# drpr (Protein draper), Drosophila melanogaster

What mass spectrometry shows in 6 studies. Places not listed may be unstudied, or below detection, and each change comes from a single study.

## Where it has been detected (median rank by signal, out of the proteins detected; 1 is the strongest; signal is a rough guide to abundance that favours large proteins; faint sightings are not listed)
  larva | rank 3500 of 5000 (1 study)
  head | rank 4000 of 6200 (2 studies, 3600 to 4400)
  prepupa | rank 4400 of 6900 (1 study)

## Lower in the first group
  P. entomophila infection (6 h) vs uninfected, in dissected guts of adult male Drosophila melanogaster: 1.9× (n=5)
  P. entomophila infection (16 h) vs uninfected, in dissected guts of adult male Drosophila melanogaster: 2.2× (n=5)
  P. entomophila infection (16 h) vs uninfected, in dissected guts of adult female Drosophila melanogaster: 4.6× (n=5)

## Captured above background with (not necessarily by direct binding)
  Golgi Mgat2-TurboID vs lacZ without TurboID, in NeutrAvidin pull-downs of biotinylated proteins from fat body of non-ablated Drosophila melanogaster larvae, sampled at the 0 h time point: quantified only in Golgi Mgat2-TurboID (n=3)
  cytosolic V5-TurboID vs lacZ without TurboID, in NeutrAvidin pull-downs of biotinylated proteins from fat body of non-ablated Drosophila melanogaster larvae, sampled at the 0 h time point: quantified only in cytosolic V5-TurboID (n=3)
  Golgi Mgat2-TurboID vs lacZ without TurboID, in NeutrAvidin pull-downs of biotinylated proteins from fat body of non-ablated Drosophila melanogaster larvae, sampled at the 6 h time point: quantified only in Golgi Mgat2-TurboID (n=3)
  active TurboID-Rab2 Q65L vs inactive TurboID-Rab2 S20N, in streptavidin pull-downs of biotinylated proteins from flies with pan-neuronal expression of TurboID-Rab2: 3.4× (n=4)